# PIP 34:0

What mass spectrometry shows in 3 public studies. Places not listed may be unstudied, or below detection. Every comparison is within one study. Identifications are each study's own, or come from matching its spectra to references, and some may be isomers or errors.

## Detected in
- A549-ACE2 cells (Homo sapiens); 1 study
- brain (Mus musculus); 1 study
- colon (Mus musculus); 1 study
- heart (Mus musculus); 1 study
- kidney (Mus musculus); 1 study
- liver (Mus musculus); 1 study
- lung (Mus musculus); 1 study
- pancreas (Mus musculus); 1 study
- skeletal muscle (Mus musculus); 1 study
- small intestine (Mus musculus); 1 study
- spleen (Mus musculus); 1 study
- stomach (Mus musculus); 1 study
- testis (Mus musculus); 1 study
- white adipose tissue (Mus musculus); 1 study
- embryonic fibroblasts (Mus musculus); 1 study
- cerebral cortex (Mus musculus); 1 study

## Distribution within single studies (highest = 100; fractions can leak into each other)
- Mus musculus: brain 100, testis 76, stomach 48, kidney 36, down to white adipose tissue 5

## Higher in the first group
- Mboat7 knockout vs heterozygous, at E11.5, in embryonic brain cortex of C57BL/6N mice: 3.6× (n=3)
- Mboat7 knockout vs heterozygous, at E12.5, in embryonic brain cortex of C57BL/6N mice: 7.3× (n=3)
- neural-specific (Sox1-Cre) Mboat7 knockout vs Sox1-Cre heterozygous, at E12.5, in embryonic brain cortex of C57BL/6N mice: 4.7× (n=4)
- Mboat7 knockout vs heterozygous, at E13.5, in embryonic brain cortex of C57BL/6N mice: 7.9× (n=6); this study has 2 more such comparisons
- LPIAT1 knockout vs wild type, in immortalized mouse embryonic fibroblasts: 2× (n=8)

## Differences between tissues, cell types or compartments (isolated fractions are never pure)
- liver vs brain, in Mus musculus: 11× lower (n=3)